## Compounds identified in foregut and midgut samples of farmed Kyphosus sandwicensis on Sargassum-based diets

Kyphosus sandwicensis is an herbivorous sea chub found in Hawaii. The farmed fish sampled here were fed either the brown seaweed Sargassum alone or a Sargassum–Gracilaria mix, and both groups are pooled. Compounds in the foregut and midgut samples were named by matching fragment spectra against reference libraries.

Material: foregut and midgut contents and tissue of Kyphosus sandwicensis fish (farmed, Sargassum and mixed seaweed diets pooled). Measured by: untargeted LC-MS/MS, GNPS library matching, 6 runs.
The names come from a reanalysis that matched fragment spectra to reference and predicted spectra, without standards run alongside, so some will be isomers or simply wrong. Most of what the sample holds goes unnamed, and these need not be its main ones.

{"molecule": "Tryptophan", "runs seen in": "5/6"}
{"molecule": "Tyrosine", "runs seen in": "5/6"}
{"molecule": "Asp-Phe", "runs seen in": "4/6"}
{"molecule": "N6-Succinyladenosine", "runs seen in": "3/6"}
{"molecule": "Glu-Tyr", "runs seen in": "2/6"}
{"molecule": "Phenylalanine", "runs seen in": "2/6"}
{"molecule": "Riboflavin", "runs seen in": "2/6"}

The list is short and made up mostly of aromatic amino acids and dipeptides from digestion. Riboflavin, which seaweeds and gut bacteria both supply, was also matched.